**Proteome of cultured primary mouse hepatocytes given a control eGFP adenovirus at moderate glucose (rows 1–200 of 5420)**

Hepatocytes were isolated from adult male C57BL/6J mouse livers by two-step collagenase perfusion and kept on collagen-coated plates for three days. They received a control adenovirus carrying enhanced green fluorescent protein, the comparison arm for an experiment overexpressing carnitine acetyltransferase (CrAT). CrAT is a mitochondrial enzyme that moves acetyl groups between coenzyme A and carnitine, which affects how much acetyl-CoA is available to acetylate mitochondrial proteins. On day two the medium was set to 11 mM glucose, the moderate level used against a high-glucose condition.

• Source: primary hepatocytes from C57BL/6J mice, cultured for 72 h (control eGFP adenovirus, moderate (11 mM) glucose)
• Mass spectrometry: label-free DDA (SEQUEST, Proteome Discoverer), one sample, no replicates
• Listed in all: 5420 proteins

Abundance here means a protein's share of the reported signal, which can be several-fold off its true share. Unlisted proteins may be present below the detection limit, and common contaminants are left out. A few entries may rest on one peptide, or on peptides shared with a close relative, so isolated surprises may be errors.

• Cps1 [Q8C196] [8.3%]
• Gapdh [A0A0A0MQF6] [2.7%]
• Actb [P60710] [1.9%]
• Krt8 [P11679] [1.8%]
• Fabp1 [P12710] [1.7%]
• Gstp1 [P19157] [1.6%]
• Ass1 [P16460] [1.6%]
• Krt18 [P05784] [1.3%]
• Gstm1 [P10649] [1.2%]
• Atp5f1b [P56480] [1.1%]
• Atp5f1a [Q03265] [1.1%]
• Bhmt [O35490] [0.99%]
• Ca3 [P16015] [0.99%]
• Adh1 [P00329] [0.97%]
• Cat [P24270] [0.95%]
• Glud1 [P26443] [0.93%]
• Acaa2 [Q8BWT1] [0.79%]
• Aldob [Q91Y97] [0.78%]
• Selenbp2 [Q63836] [0.75%]
• Aldh2 [P47738] [0.71%]
• Hmgcs2 [P54869] [0.69%]
• Arg1 [Q61176] [0.64%]
• Eef1a1 [P10126] [0.61%]
• Eno1 [P17182] [0.55%]
• Otc [P11725] [0.55%]
• Scp2 [P32020] [0.54%]
• Ahcy [P50247] [0.54%]
• Pcx [E9QPD7] [0.54%]
• Aldh1a1 [P24549] [0.53%]
• Prdx1 [P35700] [0.53%]
• Slc25a5 [P51881] [0.52%]
• P4hb [P09103] [0.5%]
• Sardh [Q99LB7] [0.5%]
• Hspa8 [P63017] [0.5%]
• Uox [P25688] [0.48%]
• Hspd1 [P63038] [0.46%]
• Pgk1 [P09411] [0.44%]
• Akr1c6 [P70694] [0.44%]
• Gnmt [Q9QXF8] [0.44%]
• Aldh1l1 [Q8R0Y6] [0.42%]
• Ldha [A0A1B0GSX0] [0.4%]
• Tubb4b [P68372] [0.39%]
• Myh9 [Q8VDD5] [0.37%]
• Hspa5 [P20029] [0.37%]
• Ppia [P17742] [0.36%]
• Rgn [Q64374] [0.33%]
• Tpi1 [P17751] [0.33%]
• Got2 [P05202] [0.33%]
• Ddx17 [Q3U741] [0.32%]
• Etfb [Q9DCW4] [0.31%]
• Tgm2 [P21981] [0.31%]
• Hsp90ab1 [P11499] [0.31%]
• Hsp90b1 [P08113] [0.29%]
• H4c1 [P62806] [0.28%]
• Mdh2 [P08249] [0.27%]
• Ephx2 [P34914] [0.27%]
• Hadha [Q8BMS1] [0.26%]
• Eef2 [P58252] [0.26%]
• Gsta3 [P30115] [0.26%]
• H2ax [P27661] [0.26%]
• Dmgdh [Q9DBT9] [0.26%]
• Acsl1 [D3Z041] [0.25%]
• H2bc7 [P10853] [0.24%]
• Tuba1a [P68369] [0.24%]
• Aldh6a1 [Q9EQ20] [0.24%]
• Ugt2b1 [Q8R084] [0.23%]
• Sord [Q64442] [0.23%]
• Mup1 [A2CEL1] [0.23%]
• Pygl [Q9ET01] [0.23%]
• Mgst1 [E9QJW0] [0.22%]
• Anxa2 [P07356] [0.22%]
• Prdx6 [Q6GT24] [0.22%]
• Hadhb [Q99JY0] [0.22%]
• Eif4a1 [P60843] [0.21%]
• Ces1d [Q8VCT4] [0.21%]
• Tkt [P40142] [0.21%]
• Rida [P52760] [0.2%]
• Hspa9 [P38647] [0.2%]
• Ces3a [Q63880] [0.2%]
• Esd [H3BKH6] [0.2%]
• Asl [Q91YI0] [0.2%]
• Idh1 [O88844] [0.2%]
• Cyp2f2 [P33267] [0.2%]
• Cltc [Q5SXR6] [0.2%]
• Tkfc [Q8VC30] [0.2%]
• Anxa5 [P48036] [0.2%]
• Acaa1b [Q8VCH0] [0.19%]
• Calr [P14211] [0.18%]
• Nme1nme2 [E9PZF0] [0.18%]
• Fbp1 [Q9QXD6] [0.18%]
• Acox1 [Q9R0H0] [0.18%]
• Hadh [Q61425] [0.18%]
• Pdia3 [P27773] [0.18%]
• Hsd17b4 [P51660] [0.17%]
• Atp5pd [Q9DCX2] [0.17%]
• Cyp2c29 [Q64458] [0.17%]
• Cyb5a [P56395] [0.16%]
• Ugt2b5 [Q8K169] [0.16%]
• Aldh4a1 [Q8CHT0] [0.16%]
• Ces1f [Q91WU0] [0.16%]
• Vdac1 [Q60932] [0.16%]
• Uqcrc1 [Q9CZ13] [0.16%]
• Fasn [P19096] [0.16%]
• Acsm1 [Q91VA0] [0.16%]
• Fah [P35505] [0.15%]
• Ehhadh [Q9DBM2] [0.15%]
• Acat1 [Q8QZT1] [0.15%]
• Slc25a13 [Q9QXX4] [0.15%]
• Mtco2 [P00405] [0.15%]
• Anxa6 [F8WIT2] [0.15%]
• Prdx5 [P99029] [0.15%]
• Gpx1 [P11352] [0.15%]
• Rps3 [P62908] [0.14%]
• Acadl [A0A0R4J083] [0.14%]
• Actn4 [P57780] [0.14%]
• Glyat [Q91XE0] [0.14%]
• Sdha [Q8K2B3] [0.14%]
• Hspe1 [Q64433] [0.14%]
• Hpd [P49429] [0.14%]
• Mdh1 [P14152] [0.14%]
• Cyp2e1 [Q05421] [0.14%]
• Dbi [Q4VWZ5] [0.14%]
• Sod1 [P08228] [0.13%]
• Inmt [P40936] [0.13%]
• Decr1 [Q9CQ62] [0.13%]
• Aass [Q99K67] [0.13%]
• Tst [P52196] [0.13%]
• Pgam1 [Q9DBJ1] [0.13%]
• Cyp2d26 [A0A0R4IZY2] [0.13%]
• Pgm1 [Q9D0F9] [0.13%]
• Ephx1 [Q9D379] [0.13%]
• Ywhae [P62259] [0.13%]
• Aco1 [P28271] [0.13%]
• Ftl1 [Q9CPX4] [0.13%]
• Ces2a [Q8QZR3] [0.13%]
• Nipsnap1 [O55125] [0.12%]
• Fmo5 [P97872] [0.12%]
• Aldoa [A6ZI44] [0.12%]
• Vcp [Q01853] [0.12%]
• Shmt2 [Q9CZN7] [0.12%]
• H3c14 [A0A1W2P768] [0.12%]
• Txn [P10639] [0.12%]
• Hsp90aa1 [P07901] [0.12%]
• Por [P37040] [0.11%]
• Abcd3 [P55096] [0.11%]
• Lap3 [Q9CPY7] [0.11%]
• Cyp3a11 [Q64459] [0.11%]
• Phb2 [O35129] [0.11%]
• Acat3 [Q80X81] [0.11%]
• Echs1 [Q8BH95] [0.11%]
• Flnb [Q80X90] [0.11%]
• Bdh1 [Q80XN0] [0.11%]
• Tmt1b [Q9DD20] [0.11%]
• Uroc1 [Q3UEL5] [0.11%]
• Aco2 [Q99KI0] [0.11%]
• Cycs [P62897] [0.1%]
• Cox4i1 [P19783] [0.1%]
• Ppib [P24369] [0.1%]
• Ugp2 [Q91ZJ5] [0.1%]
• Glo1 [Q9CPU0] [0.1%]
• Adh5 [P28474] [0.1%]
• Rps3a [P97351] [0.1%]
• Lars1 [Q8BMJ2] [0.1%]
• Gpd1 [P13707] [0.1%]
• Etfa [Q99LC5] [0.1%]
• Cyb5r3 [Q9DCN2] [0.1%]
• Aox3 [G3X982] [0.099%]
• Rdh7 [O88451] [0.099%]
• Slc22a1 [O08966] [0.099%]
• Aadac [Q99PG0] [0.098%]
• Phb1 [P67778] [0.097%]
• Gdi2 [Q61598] [0.097%]
• Rack1 [P68040] [0.096%]
• Pklr [E9Q509] [0.096%]
• Rpl4 [Q9D8E6] [0.096%]
• Rps4x [P62702] [0.095%]
• Gcdh [A0A0A0MQ68] [0.095%]
• Uqcrc2 [Q9DB77] [0.094%]
• Etfdh [Q921G7] [0.093%]
• Ncl [P09405] [0.093%]
• Acadm [P45952] [0.092%]
• Hacl1 [Q9QXE0] [0.091%]
• Atp5po [Q9DB20] [0.091%]
• Pkm [P52480] [0.091%]
• Pgrmc1 [O55022] [0.091%]
• Acsf2 [Q8VCW8] [0.091%]
• Cyp27a1 [Q9DBG1] [0.091%]
• Rps16 [P14131] [0.089%]
• Sec14l2 [Q99J08] [0.089%]
• Dbt [P53395] [0.088%]
• Sod2 [P09671] [0.087%]
• Ndufs1 [Q91VD9] [0.087%]
• Got1 [P05201] [0.087%]
• Aldh7a1 [Q9DBF1] [0.087%]
• Ivd [Q9JHI5] [0.087%]
• Blvrb [Q923D2] [0.085%]
• Pah [P16331] [0.085%]
• Adk [P55264] [0.084%]
• Suclg2 [Q9Z2I8] [0.084%]
• Cfl1 [P18760] [0.084%]

The most abundant proteins are typical of liver parenchyma, led by the urea-cycle enzymes carbamoyl-phosphate synthase 1, argininosuccinate synthase, ornithine transcarbamylase and arginase-1, together with methionine-cycle enzymes such as Bhmt, Ahcy and Gnmt and the ketogenic enzyme Hmgcs2. Keratins 8 and 18 and liver fatty acid-binding protein also rank near the top, consistent with hepatocytes that still keep much of their liver character after three days in culture.